# Effect of 9 Gy total-body irradiation on mouse colon organic acids (negative-mode LC-MS)

Saline-infused mice were given 9 Gy of cesium-137 gamma radiation in two fractions 3 hours apart, or no radiation, and their colons were collected four days later. Many small acids in colon tissue come from gut bacteria, for example the short-chain fatty acid butyrate and indoles made from tryptophan.

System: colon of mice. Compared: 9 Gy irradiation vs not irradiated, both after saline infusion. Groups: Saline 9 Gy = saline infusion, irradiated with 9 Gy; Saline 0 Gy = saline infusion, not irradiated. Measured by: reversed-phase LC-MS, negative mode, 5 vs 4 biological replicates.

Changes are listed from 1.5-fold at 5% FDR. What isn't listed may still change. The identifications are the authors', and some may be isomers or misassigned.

Of 91 compounds tested, 5 were higher and 1 lower in “Saline 9 Gy” than in “Saline 0 Gy”.

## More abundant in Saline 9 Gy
molecule	factor	consistent replicates
Butyric acid	36x	5/5
3-Methyldioxyindole	12x	5/5
Thymine	3x	5/5
Indole-3-acetic acid	2.8x	5/5
2-Hydroxyglutaric acid	2.4x	5/5

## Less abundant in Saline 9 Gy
compound	factor	consistent replicates
UDP-glucose	2.4x	5/5

Butyric acid rises strongly, and the tryptophan-derived microbial metabolites 3-methyldioxyindole and indole-3-acetic acid also increase. Together they point to an altered gut microbial environment after irradiation. These microbial metabolites vary with gut contents and housing, and in iron-loaded mice the rise appeared only inconsistently.